pat-3 (Integrin beta pat-3), Caenorhabditis elegans

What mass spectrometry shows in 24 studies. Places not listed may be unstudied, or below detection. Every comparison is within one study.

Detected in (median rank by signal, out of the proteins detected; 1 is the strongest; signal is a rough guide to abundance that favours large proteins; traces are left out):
L4 larva	#930 of 3800 (2 studies, 820 to 1000)
young adult	#1200 of 5200 (2 studies, 1100 to 1400)
whole animal	#1500 of 5000 (3 studies, 870 to 2200)
larva	#1400 of 3300 (1 study)
whole organism	#1500 of 3800 (7 studies, 370 to 2900)
gravid adult	#1500 of 3400 (1 study)
whole body	#1800 of 5200 (6 studies, 1100 to 3200)
adult worm	#1300 of 2100 (1 study)
dauer larva	#1900 of 3100 (1 study)

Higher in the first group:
single whole aged Caenorhabditis elegans worms | mobility class C vs mobility class A | 1.6-fold (n=10)
single whole aged Caenorhabditis elegans worms | mobility class C vs mobility class B | 1.6-fold (n=10)
whole daf-2(e1370) mutant Caenorhabditis elegans larvae | L3 larvae (exiting dauer) vs dauer larvae | 2.3-fold (n=3)
insoluble protein aggregates from Caenorhabditis elegans | day 6 vs day 0, wild type | 1.6-fold (n=3)

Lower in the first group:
soluble fraction of lysate from non-synchronized hsp-17 deletion Caenorhabditis elegans heated at 37 °C | added Sip1 vs no added chaperone | 1.7-fold (n=4)
whole adult C. elegans worms | day 5 vs day 1 of adulthood, wild type | 2-fold (n=4)

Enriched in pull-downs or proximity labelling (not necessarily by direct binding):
streptavidin pull-downs from whole-worm lysates of Caenorhabditis elegans | SUTU-7::TurboID pull-down vs rab-3 promoter TurboID control pull-down | 6.5-fold (n=3)